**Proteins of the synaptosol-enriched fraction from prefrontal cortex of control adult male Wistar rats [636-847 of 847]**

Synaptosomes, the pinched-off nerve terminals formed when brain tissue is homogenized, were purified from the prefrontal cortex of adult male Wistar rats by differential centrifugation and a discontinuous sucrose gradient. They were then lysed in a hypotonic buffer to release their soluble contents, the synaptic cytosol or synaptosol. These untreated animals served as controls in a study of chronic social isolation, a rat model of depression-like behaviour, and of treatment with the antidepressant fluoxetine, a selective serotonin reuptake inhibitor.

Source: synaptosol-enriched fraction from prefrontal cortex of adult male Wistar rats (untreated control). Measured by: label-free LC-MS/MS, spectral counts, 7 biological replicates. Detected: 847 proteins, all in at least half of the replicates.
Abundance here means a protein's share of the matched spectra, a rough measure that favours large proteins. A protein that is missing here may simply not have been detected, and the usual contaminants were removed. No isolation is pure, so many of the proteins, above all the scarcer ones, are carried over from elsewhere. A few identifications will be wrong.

636. Cat (Catalase): 0.027%, detected in 6 of 7, usual location: peroxisome
637. Ctnnb1 (Catenin beta-1): 0.027%, detected in 4 of 7, usual location: cytoplasm and nucleus
638. Q5U2Q3 (Ester hydrolase C11orf54 homolog): 0.026%, detected in 6 of 7, usual location: nucleus and cytoplasm
639. Eif2s3y/Eif2s3 (Eukaryotic translation initiation factor 2 subunit 3, Y-linked): 0.026%
640. Psmc1 (26S proteasome regulatory subunit 4): 0.026%, usual location: cytoplasm and nucleus
641. Sh3gl1 (Endophilin-A2): 0.026%, detected in 6 of 7, usual location: cytoplasm and early endosome membrane
642. Hnrnpk (Heterogeneous nuclear ribonucleoprotein K): 0.026%, detected in 4 of 7, usual location: cytoplasm and nucleus
643. Cul3 (Cullin-3): 0.026%, detected in 6 of 7, usual location: nucleus and Golgi
644. H4c2 (Histone H4): 0.026%, detected in 6 of 7, usual location: nucleus and chromosome
645. Aspa (Aspartoacylase): 0.026%, detected in 6 of 7, usual location: cytoplasm and nucleus
646. Hnrnpdl/Hnrnpd (Heterogeneous nuclear ribonucleoprotein D-like): 0.026%, usual location: nucleus and cytoplasm
647. Anxa6 (Annexin A6): 0.026%, detected in 6 of 7, usual location: cytoplasm and melanosome
648. Rnh1 (Ribonuclease inhibitor): 0.026%, detected in 5 of 7, usual location: cytoplasm and nucleus
649. Clu (Clusterin): 0.026%, usual location: secreted and nucleus
650. Gas7 (Growth arrest-specific protein 7): 0.026%, detected in 5 of 7, usual location: cytoplasm
651. Oga (Protein O-GlcNAcase): 0.025%, detected in 6 of 7, usual location: nucleus and cytoplasm
652. Cryl1 (Lambda-crystallin homolog): 0.025%, detected in 6 of 7, usual location: cytoplasm
653. Nras (GTPase NRas): 0.025%, detected in 6 of 7, usual location: cell membrane and Golgi
654. Syncrip (Heterogeneous nuclear ribonucleoprotein Q): 0.025%, detected in 6 of 7, usual location: nucleus and nucleoplasm
655. Akap7 (A-kinase anchor protein 7 isoforms delta and gamma): 0.025%, detected in 6 of 7, usual location: nucleus and cytoplasm
656. Elob (Elongin-B): 0.025%, detected in 6 of 7, usual location: nucleus
657. Tmod2 (Tropomodulin-2): 0.025%, detected in 6 of 7, usual location: cytoplasm and cytoskeleton
658. Vdac1 (Non-selective voltage-gated ion channel VDAC1): 0.025%, detected in 4 of 7, usual location: mitochondrion and cell membrane
659. Rabggta (Geranylgeranyl transferase type-2 subunit alpha): 0.025%, detected in 5 of 7
660. Ada (Adenosine deaminase): 0.025%, detected in 6 of 7, usual location: cell membrane and cell junction
661. Kif5c/Kif5b/Kif5a (Kinesin heavy chain isoform 5C): 0.025%, detected in 5 of 7, usual location: cytoplasm and cytoskeleton
662. Kif1a/Kif1b (Kinesin-like protein KIF1A): 0.025%, detected in 4 of 7, usual location: cytoplasm and cytoskeleton
663. Hpx (Hemopexin): 0.025%, detected in 6 of 7, usual location: secreted
664. Lancl1 (Glutathione S-transferase LANCL1): 0.025%, detected in 5 of 7, usual location: cytoplasm and cell membrane
665. Ncs1 (Neuronal calcium sensor 1): 0.025%, detected in 6 of 7, usual location: Golgi and postsynaptic density
666. Tagln (Transgelin): 0.025%, detected in 6 of 7, usual location: cytoplasm
667. Esd (S-formylglutathione hydrolase): 0.025%, detected in 6 of 7, usual location: cytoplasm and cytoplasmic vesicle
668. Uso1 (General vesicular transport factor p115): 0.024%, detected in 5 of 7, usual location: cytoplasm and cytosol
669. Psmb7 (Proteasome subunit beta type-7): 0.024%, detected in 5 of 7, usual location: cytoplasm and nucleus
670. Gcsh (Glycine cleavage system H protein, mitochondrial): 0.024%, detected in 6 of 7, usual location: mitochondrion
671. Pfdn2 (Prefoldin subunit 2): 0.024%, detected in 6 of 7, usual location: nucleus and cytoplasm
672. Ubqln1 (Ubiquilin-1): 0.024%, detected in 5 of 7, usual location: nucleus and cytoplasm
673. H2aj/H2az1/H2ac18/… (Histone H2A.J): 0.024%, detected in 5 of 7, usual location: nucleus and chromosome
674. Tpm2 (Tropomyosin beta chain): 0.023%, usual location: cytoplasm and cytoskeleton
675. Enpp5 (Ectonucleotide pyrophosphatase/phosphodiesterase family member 5): 0.023%, detected in 6 of 7, usual location: membrane
676. Mpst (3-mercaptopyruvate sulfurtransferase): 0.023%, detected in 6 of 7, usual location: cytoplasm and mitochondrion
677. Isoc1 (Isochorismatase domain-containing protein 1): 0.023%, detected in 6 of 7
678. Gstm2 (Glutathione S-transferase Mu 2): 0.023%, detected in 6 of 7, usual location: cytoplasm
679. Serpina3l (Serine protease inhibitor A3L): 0.023%, detected in 6 of 7, usual location: secreted
680. Gpm6b (Neuronal membrane glycoprotein M6-b): 0.023%, usual location: membrane and cell membrane
681. Rab8a (Ras-related protein Rab-8A): 0.023%, detected in 6 of 7, usual location: cell membrane and Golgi
682. Rpl5 (Large ribosomal subunit protein uL18): 0.023%, usual location: cytoplasm and nucleus
683. Pls3 (Plastin-3): 0.022%, detected in 5 of 7, usual location: cytoplasm
684. Rock2/Rock1 (Rho-associated protein kinase 2): 0.022%, detected in 5 of 7, usual location: cytoplasm and cell membrane
685. Sv2a (Synaptic vesicle glycoprotein 2A): 0.022%, detected in 6 of 7, usual location: presynapse and cytoplasmic vesicle
686. Cops8 (COP9 signalosome complex subunit 8): 0.022%, detected in 6 of 7, usual location: cytoplasm and nucleus
687. Prkca (Protein kinase C alpha type): 0.022%, detected in 6 of 7, usual location: cytoplasm and cell membrane
688. Gyg1 (Glycogenin-1): 0.022%, detected in 5 of 7, usual location: cytoplasm and nucleus
689. Prps2/Prps1 (Ribose-phosphate pyrophosphokinase 2): 0.022%, detected in 6 of 7
690. Wbp2 (WW domain-binding protein 2): 0.022%, detected in 6 of 7, usual location: cytoplasm and nucleus
691. Mapk8/Mapk10/Mapk14/… (Mitogen-activated protein kinase 8): 0.022%, detected in 5 of 7, usual location: cytoplasm and nucleus
692. Slc3a2 (Amino acid transporter heavy chain SLC3A2): 0.022%, detected in 5 of 7, usual location: apical cell membrane and cell membrane
693. Hdgf (Hepatoma-derived growth factor): 0.021%, detected in 4 of 7, usual location: nucleus and cytoplasm
694. Kyat3 (Kynurenine--oxoglutarate transaminase 3): 0.021%, detected in 5 of 7
695. Msn (Moesin): 0.021%, detected in 5 of 7, usual location: cell membrane and cytoplasm
696. Clstn1 (Calsyntenin-1): 0.021%, detected in 6 of 7, usual location: postsynaptic cell membrane and endoplasmic reticulum
697. Rps8 (Small ribosomal subunit protein eS8): 0.021%, detected in 4 of 7, usual location: cytoplasm and membrane
698. Ppm1h (Protein phosphatase 1H): 0.021%, detected in 4 of 7, usual location: nucleus and cytoplasm
699. Lrrc57 (Leucine-rich repeat-containing protein 57): 0.021%, detected in 4 of 7, usual location: membrane
700. Eml2 (Echinoderm microtubule-associated protein-like 2): 0.02%, detected in 5 of 7, usual location: cytoplasm and cytoskeleton
701. Farsa (Phenylalanine--tRNA ligase alpha subunit): 0.02%, detected in 5 of 7, usual location: cytoplasm
702. H2bc1 (Histone H2B type 1): 0.02%, usual location: nucleus and chromosome
703. Dctn1 (Dynactin subunit 1): 0.02%, detected in 5 of 7, usual location: cytoplasm and cytoskeleton
704. Rexo2 (Oligoribonuclease, mitochondrial): 0.02%, detected in 6 of 7, usual location: mitochondrion and cytoplasm
705. Cd200 (OX-2 membrane glycoprotein): 0.02%, detected in 5 of 7, usual location: cell membrane
706. Acads (Short-chain specific acyl-CoA dehydrogenase, mitochondrial): 0.02%, detected in 6 of 7, usual location: mitochondrion
707. Sumo2/Sumo3 (Small ubiquitin-related modifier 2): 0.02%, usual location: nucleus and pml body
708. Ctbp1 (C-terminal-binding protein 1): 0.019%, detected in 6 of 7, usual location: cytoplasm and nucleus
709. Nap1l1 (Nucleosome assembly protein 1-like 1): 0.019%, detected in 5 of 7, usual location: nucleus and melanosome
710. Arpc5l (Actin-related protein 2/3 complex subunit 5-like protein): 0.019%, detected in 6 of 7, usual location: cytoplasm and cytoskeleton
711. Psmc2 (26S proteasome regulatory subunit 7): 0.019%, detected in 5 of 7, usual location: cytoplasm
712. Ube2v2 (Ubiquitin-conjugating enzyme E2 variant 2): 0.019%, detected in 6 of 7
713. Eci1 (Enoyl-CoA delta isomerase 1, mitochondrial): 0.019%, detected in 6 of 7, usual location: mitochondrion
714. Rtn4rl2 (Reticulon-4 receptor-like 2): 0.019%, detected in 5 of 7, usual location: cell membrane and cell projection
715. Ppib (Peptidyl-prolyl cis-trans isomerase B): 0.019%, detected in 6 of 7, usual location: endoplasmic reticulum and melanosome
716. Plbd2 (Putative phospholipase B-like 2): 0.019%, detected in 6 of 7, usual location: lysosome
717. Rab31 (Ras-related protein Rab-31): 0.019%, detected in 6 of 7, usual location: early endosome and Golgi
718. Dnm2 (Dynamin-2): 0.019%, usual location: cytoplasm and cytoskeleton
719. Pafah1b3 (Platelet-activating factor acetylhydrolase IB subunit alpha1): 0.019%, detected in 6 of 7, usual location: cytoplasm
720. Gsk3a (Glycogen synthase kinase-3 alpha): 0.019%, detected in 5 of 7
721. Rpl15 (Large ribosomal subunit protein eL15): 0.019%, detected in 6 of 7, usual location: cytoplasm
722. Rps16 (Small ribosomal subunit protein uS9): 0.019%, usual location: cytoplasm and nucleus
723. Camk2b (Calcium/calmodulin-dependent protein kinase type II subunit beta): 0.019%, usual location: sarcoplasmic reticulum membrane and synapse
724. Wars1 (Tryptophan--tRNA ligase, cytoplasmic): 0.019%, detected in 4 of 7, usual location: cytoplasm
725. Syngr1 (Synaptogyrin-1): 0.019%, detected in 5 of 7, usual location: cytoplasmic vesicle and secretory vesicle
726. Hpcal1 (Hippocalcin-like protein 1): 0.019%, detected in 5 of 7, usual location: membrane
727. Hnrnpa3 (Heterogeneous nuclear ribonucleoprotein A3): 0.019%, detected in 5 of 7, usual location: nucleus
728. Taok1/Taok2 (Serine/threonine-protein kinase TAO1): 0.018%, detected in 5 of 7, usual location: cytoplasm
729. Fis1 (Mitochondrial fission 1 protein): 0.018%, detected in 5 of 7, usual location: mitochondrion and peroxisome
730. Nrxn1 (Neurexin-1): 0.017%, detected in 5 of 7, usual location: presynaptic cell membrane
731. Sugt1 (Protein SGT1 homolog): 0.017%, detected in 5 of 7, usual location: cytoplasm and nucleus
732. Impdh2 (Inosine-5'-monophosphate dehydrogenase 2): 0.017%, usual location: cytoplasm and nucleus
733. Cend1 (Cell cycle exit and neuronal differentiation protein 1): 0.017%, usual location: membrane
734. Hmgb1 (High mobility group protein B1): 0.017%, usual location: nucleus and cytoplasm
735. Cuta (Protein CutA): 0.017%, detected in 6 of 7
736. Ptgds (Prostaglandin-H2 D-isomerase): 0.017%, usual location: rough endoplasmic reticulum and nucleus
737. Chkb (Choline/ethanolamine kinase): 0.016%, detected in 5 of 7
738. Ap3m1/Ap3m2 (AP-3 complex subunit mu-1): 0.016%, detected in 6 of 7, usual location: Golgi and cytoplasmic vesicle membrane
739. Camk1 (Calcium/calmodulin-dependent protein kinase type 1): 0.016%, detected in 6 of 7, usual location: cytoplasm and nucleus
740. Rilpl1 (RILP-like protein 1): 0.016%, detected in 5 of 7, usual location: cytoplasm and cytosol
741. Ppp1cc (Serine/threonine-protein phosphatase PP1-gamma catalytic subunit): 0.016%, detected in 5 of 7, usual location: cytoplasm and nucleus
742. Cmbl (Carboxymethylenebutenolidase homolog): 0.016%, detected in 5 of 7, usual location: cytoplasm and cytosol
743. Sub1 (Activated RNA polymerase II transcriptional coactivator p15): 0.016%, detected in 6 of 7, usual location: nucleus
744. Anxa2 (Annexin A2): 0.016%, detected in 6 of 7, usual location: secreted and extracellular space
745. Adhfe1 (Hydroxyacid-oxoacid transhydrogenase, mitochondrial): 0.016%, detected in 6 of 7, usual location: mitochondrion
746. Wdr44 (WD repeat-containing protein 44): 0.016%, detected in 5 of 7, usual location: cytoplasm and cytosol
747. Ak3 (GTP:AMP phosphotransferase AK3, mitochondrial): 0.016%, detected in 5 of 7, usual location: mitochondrion
748. Rpl13 (Large ribosomal subunit protein eL13): 0.016%, detected in 4 of 7, usual location: cytoplasm
749. Gripap1 (GRIP1-associated protein 1): 0.016%, detected in 5 of 7, usual location: early endosome membrane and recycling endosome membrane
750. Eloc (Elongin-C): 0.016%, detected in 5 of 7, usual location: nucleus
751. Myl6 (Myosin light polypeptide 6): 0.016%, detected in 5 of 7
752. Lrp1 (Prolow-density lipoprotein receptor-related protein 1): 0.016%, detected in 5 of 7, usual location: cell membrane and membrane
753. Rap1b (Ras-related protein Rap-1b): 0.016%, detected in 5 of 7, usual location: cell membrane and cytoplasm
754. Homer2/Homer1/Homer3 (Homer protein homolog 2): 0.016%, detected in 4 of 7, usual location: cytoplasm and cell membrane
755. Adprh (ADP-ribosylhydrolase ARH1): 0.016%, detected in 4 of 7
756. Nudt9 (ADP-ribose pyrophosphatase, mitochondrial): 0.016%, detected in 4 of 7, usual location: mitochondrion
757. Hspa1a/Hspa1b (Heat shock 70 kDa protein 1A): 0.016%, detected in 5 of 7, usual location: cytoplasm and nucleus
758. Rpl18 (Large ribosomal subunit protein eL18): 0.016%, detected in 5 of 7, usual location: cytoplasm and cytosol
759. Pip4k2a (Phosphatidylinositol 5-phosphate 4-kinase type-2 alpha): 0.016%, detected in 5 of 7, usual location: cell membrane and nucleus
760. Rplp1 (Large ribosomal subunit protein P1): 0.016%, detected in 6 of 7
761. GLTP (Glycolipid transfer protein): 0.016%, detected in 6 of 7, usual location: cytoplasm
762. Snx1 (Sorting nexin-1): 0.016%, detected in 6 of 7, usual location: endosome membrane and Golgi
763. Fth1 (Ferritin heavy chain): 0.016%, detected in 6 of 7, usual location: cytoplasm and lysosome
764. Prpsap2/Prpsap1 (Phosphoribosyl pyrophosphate synthase-associated protein 2): 0.016%, detected in 5 of 7
765. Camk4 (Calcium/calmodulin-dependent protein kinase type IV): 0.016%, detected in 5 of 7, usual location: cytoplasm and nucleus
766. Slc17a7 (Vesicular glutamate transporter 1): 0.016%, detected in 4 of 7, usual location: cytoplasmic vesicle and secretory vesicle
767. Dlg4 (Disks large homolog 4): 0.015%, detected in 5 of 7, usual location: cell membrane and postsynaptic density
768. Sgip1 (SH3-containing GRB2-like protein 3-interacting protein 1): 0.015%, detected in 5 of 7, usual location: membrane and clathrin-coated pit
769. Eif6 (Eukaryotic translation initiation factor 6): 0.015%, detected in 5 of 7, usual location: cytoplasm and nucleus
770. Hadha (Trifunctional enzyme subunit alpha, mitochondrial): 0.015%, detected in 4 of 7, usual location: mitochondrion
771. Pacs1 (Phosphofurin acidic cluster sorting protein 1): 0.015%, detected in 4 of 7, usual location: Golgi
772. Prune1 (Exopolyphosphatase PRUNE1): 0.015%, detected in 4 of 7, usual location: cytoplasm and nucleus
773. Rps3 (Small ribosomal subunit protein uS3): 0.014%, detected in 5 of 7, usual location: cytoplasm and nucleus
774. Olfm1 (Noelin): 0.014%, detected in 5 of 7, usual location: secreted and synapse
775. Sptbn2 (Spectrin beta chain, non-erythrocytic 2): 0.014%, detected in 4 of 7, usual location: cytoplasm and cytoskeleton
776. Plcb4 (1-phosphatidylinositol 4,5-bisphosphate phosphodiesterase beta-4): 0.014%, detected in 5 of 7, usual location: cell membrane
777. Rpl12 (Large ribosomal subunit protein uL11): 0.014%, detected in 4 of 7, usual location: cytoplasm
778. Ak4 (Adenylate kinase 4, mitochondrial): 0.013%, detected in 5 of 7, usual location: mitochondrion
779. Vcpip1 (Deubiquitinating protein VCPIP1): 0.013%, detected in 5 of 7, usual location: nucleus and cytoplasm
780. Uba5 (Ubiquitin-like modifier-activating enzyme 5): 0.013%, detected in 4 of 7, usual location: cytoplasm and nucleus
781. Psmc5 (26S proteasome regulatory subunit 8): 0.013%, detected in 4 of 7, usual location: cytoplasm and nucleus
782. Mras (Ras-related protein M-Ras): 0.013%, detected in 5 of 7, usual location: cell membrane
783. Pip4k2c (Phosphatidylinositol 5-phosphate 4-kinase type-2 gamma): 0.013%, detected in 5 of 7, usual location: endoplasmic reticulum and cytoplasm
784. Madd (MAP kinase-activating death domain protein): 0.013%, detected in 5 of 7, usual location: cell membrane and cytoplasm
785. Acsbg1 (Long-chain-fatty-acid--CoA ligase ACSBG1): 0.013%, detected in 5 of 7, usual location: cytoplasm and cytoplasmic vesicle
786. Mvd (Diphosphomevalonate decarboxylase): 0.013%, detected in 5 of 7, usual location: cytoplasm
787. Mthfd1 (C-1-tetrahydrofolate synthase, cytoplasmic): 0.013%, detected in 4 of 7, usual location: cytoplasm
788. Rab13/Rab15/Rab8b (Ras-related protein Rab-13): 0.013%, detected in 5 of 7, usual location: cell membrane and cytoplasmic vesicle membrane
789. Gstt2 (Glutathione S-transferase theta-2): 0.013%, detected in 5 of 7, usual location: cytoplasm and cytosol
790. Capza1 (F-actin-capping protein subunit alpha-1): 0.013%, detected in 4 of 7, usual location: cytoplasm and cytoskeleton
791. Cttn (Src substrate cortactin): 0.013%, detected in 4 of 7, usual location: cytoplasm and cytoskeleton
792. Uqcrc2 (Cytochrome b-c1 complex subunit 2, mitochondrial): 0.013%, detected in 4 of 7, usual location: mitochondrion
793. Fahd1 (Oxaloacetate tautomerase FAHD1, mitochondrial): 0.013%, detected in 5 of 7, usual location: mitochondrion and cytoplasm
794. Arpc5 (Actin-related protein 2/3 complex subunit 5): 0.013%, detected in 4 of 7, usual location: cytoplasm and cytoskeleton
795. Renbp (N-acylglucosamine 2-epimerase): 0.013%, detected in 4 of 7
796. Ass1 (Argininosuccinate synthase): 0.013%, detected in 4 of 7, usual location: cytoplasm and cytosol
797. Tbca (Tubulin-specific chaperone A): 0.013%, detected in 4 of 7, usual location: cytoplasm and cytoskeleton
798. Comt (Catechol O-methyltransferase): 0.012%, detected in 5 of 7, usual location: cytoplasm and cell membrane
799. Sec31a (Protein transport protein Sec31A): 0.012%, detected in 4 of 7, usual location: cytoplasm and cytoplasmic vesicle
800. Rack1 (Small ribosomal subunit protein RACK1): 0.012%, detected in 5 of 7, usual location: cell membrane and cytoplasm
801. Csad (Cysteine sulfinic acid decarboxylase): 0.012%, detected in 5 of 7
802. Msra (Mitochondrial peptide methionine sulfoxide reductase): 0.012%, detected in 5 of 7, usual location: mitochondrion and cytoplasm
803. Rab21 (Ras-related protein Rab-21): 0.012%, detected in 5 of 7, usual location: endoplasmic reticulum and Golgi
804. Nagk (N-acetyl-D-glucosamine kinase): 0.012%, detected in 4 of 7
805. Eif4h (Eukaryotic translation initiation factor 4H): 0.012%, detected in 4 of 7, usual location: cytoplasm and perinuclear region
806. Plaa (Phospholipase A-2-activating protein): 0.012%, detected in 5 of 7, usual location: nucleus and cytoplasm
807. Gmppa (Mannose-1-phosphate guanylyltransferase regulatory subunit alpha): 0.012%, detected in 5 of 7, usual location: cytoplasm
808. Gng7 (Guanine nucleotide-binding protein G(I)/G(S)/G(O) subunit gamma-7): 0.012%, detected in 5 of 7, usual location: cell membrane
809. Fbxo7 (F-box only protein 7): 0.012%, detected in 5 of 7, usual location: cytoplasm and nucleus
810. Bcat2 (Branched-chain-amino-acid aminotransferase, mitochondrial): 0.012%, detected in 4 of 7, usual location: mitochondrion
811. Mapre1 (Microtubule-associated protein RP/EB family member 1): 0.012%, detected in 4 of 7, usual location: cytoplasm and cytoskeleton
812. Marcksl1 (MARCKS-related protein): 0.012%, detected in 4 of 7, usual location: cytoplasm and cytoskeleton
813. Apex1 (DNA repair nuclease/redox regulator APEX1): 0.012%, detected in 4 of 7, usual location: nucleus and nucleolus
814. Txndc12 (Thioredoxin domain-containing protein 12): 0.012%, detected in 4 of 7, usual location: endoplasmic reticulum
815. Ptgr2 (Prostaglandin reductase 2): 0.012%, detected in 4 of 7, usual location: cytoplasm
816. Dynlrb1 (Dynein light chain roadblock-type 1): 0.012%, detected in 4 of 7, usual location: cytoplasm and cytoskeleton
817. Nucb2 (Nucleobindin-2): 0.01%, detected in 4 of 7, usual location: Golgi and endoplasmic reticulum
818. Lgi1 (Leucine-rich glioma-inactivated protein 1): 0.01%, detected in 4 of 7, usual location: secreted and synapse
819. Acaa2 (3-ketoacyl-CoA thiolase, mitochondrial): 0.01%, detected in 4 of 7, usual location: mitochondrion
820. Hnrnpa1 (Heterogeneous nuclear ribonucleoprotein A1): 0.01%, detected in 4 of 7, usual location: nucleus and cytoplasm
821. Capns1 (Calpain small subunit 1): 0.01%, detected in 4 of 7, usual location: cytoplasm and cell membrane
822. Nenf (Neudesin): 0.01%, detected in 4 of 7, usual location: secreted and extracellular space
823. Snx5 (Sorting nexin-5): 0.0097%, detected in 4 of 7, usual location: endosome and early endosome
824. Tpd52l2 (Tumor protein D54): 0.0097%, detected in 4 of 7
825. Pip5k1c (Phosphatidylinositol 4-phosphate 5-kinase type-1 gamma): 0.0097%, detected in 4 of 7, usual location: cell membrane and endomembrane system
826. Rplp2 (Large ribosomal subunit protein P2): 0.0097%, detected in 4 of 7
827. Hnrnpf (Heterogeneous nuclear ribonucleoprotein F): 0.0097%, detected in 4 of 7, usual location: nucleus and nucleoplasm
828. Syt2 (Synaptotagmin-2): 0.0097%, detected in 4 of 7, usual location: cytoplasmic vesicle and secretory vesicle
829. Picalm (Phosphatidylinositol-binding clathrin assembly protein): 0.0097%, detected in 4 of 7, usual location: cell membrane and membrane
830. Rps7 (Small ribosomal subunit protein eS7): 0.0097%, detected in 4 of 7, usual location: cytoplasm and cytoskeleton
831. Rab3b (Ras-related protein Rab-3B): 0.0097%, detected in 4 of 7, usual location: cell membrane and Golgi
832. Gstz1 (Maleylacetoacetate isomerase): 0.0095%, detected in 4 of 7, usual location: cytoplasm
833. Nisch (Nischarin): 0.0095%, detected in 4 of 7, usual location: cell membrane and cytoplasm
834. Prkaca (cAMP-dependent protein kinase catalytic subunit alpha): 0.0095%, detected in 4 of 7, usual location: cytoplasm and cell membrane
835. Rpl14 (Large ribosomal subunit protein eL14): 0.0095%, detected in 4 of 7, usual location: cytoplasm
836. Trappc3 (Trafficking protein particle complex subunit 3): 0.0095%, detected in 4 of 7, usual location: Golgi and endoplasmic reticulum
837. Elp2 (Elongator complex protein 2): 0.0094%, detected in 4 of 7, usual location: cytoplasm and nucleus
838. Cdv3 (Protein CDV3 homolog): 0.0091%, detected in 4 of 7, usual location: cytoplasm
839. Eipr1 (EARP and GARP complex-interacting protein 1): 0.0091%, detected in 4 of 7, usual location: Golgi
840. Kars1 (Lysine--tRNA ligase): 0.0091%, detected in 4 of 7, usual location: cytoplasm and cytosol
841. Rabep1 (Rab GTPase-binding effector protein 1): 0.0091%, detected in 4 of 7, usual location: cytoplasm and early endosome
842. Acyp2 (Acylphosphatase-2): 0.0091%, detected in 4 of 7
843. Eif4e (Eukaryotic translation initiation factor 4E): 0.0091%, detected in 4 of 7, usual location: cytoplasm and p-body
844. Ero1a (ERO1-like protein alpha): 0.0091%, detected in 4 of 7, usual location: endoplasmic reticulum and Golgi
845. Gnl1 (Guanine nucleotide-binding protein-like 1): 0.0091%, detected in 4 of 7
846. Pclo (Protein piccolo): 0.0091%, detected in 4 of 7, usual location: presynaptic active zone
847. Hspa2 (Heat shock-related 70 kDa protein 2): 0.0091%, detected in 4 of 7, usual location: cytoplasm and cytoskeleton